EPN2 – ENTH domain-containing protein, Cavia porcellus

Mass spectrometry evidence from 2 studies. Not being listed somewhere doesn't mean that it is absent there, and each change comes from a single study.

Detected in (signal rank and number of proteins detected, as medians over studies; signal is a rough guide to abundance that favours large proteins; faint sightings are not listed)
* sclera	#1600 of 6100 (1 study)
* choroid	#1900 of 6700 (1 study)
* retina	#3400 of 6600 (1 study)

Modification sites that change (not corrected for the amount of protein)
* S173 phosphorylation (XP_003465273.1): left ventricle free wall of guinea pig hearts; aortic constriction plus isoproterenol heart failure vs sham control: 1.3× lower (n=4)
* S195 phosphorylation (XP_003465273.1): left ventricle free wall of guinea pig hearts; aortic constriction plus isoproterenol heart failure vs sham control: 1.4× lower (n=4)